## dapB2 – 4-hydroxy-tetrahydrodipicolinate reductase in Clostridioides difficile [Q17ZX4]

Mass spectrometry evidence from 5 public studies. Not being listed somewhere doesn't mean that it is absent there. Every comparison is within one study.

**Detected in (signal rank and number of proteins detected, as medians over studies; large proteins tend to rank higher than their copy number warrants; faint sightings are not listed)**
cultured cells; no. 700 of 1600 (3 studies, 400 to 1200)
cultured cells (Clostridioides difficile with Agathobacter rectalis); no. 920 of 1700 (1 study)

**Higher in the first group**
co-culture with Agathobacter rectalis vs mono-culture, in Clostridioides difficile 630 grown anaerobically in mGAM medium: 1.6-fold (n=4)

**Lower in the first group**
co-culture with Bifidobacterium longum (separated by transwell membrane, 10 h) vs monoculture, in Clostridioides difficile ATCC 9689 cells grown in RCM medium in a transwell bottom chamber: 1.8-fold (n=4)
spores vs vegetative cells, in spores of Clostridioides difficile 630 vs vegetative cells of Clostridioides difficile 630 grown in culture: 2.4-fold (n=3)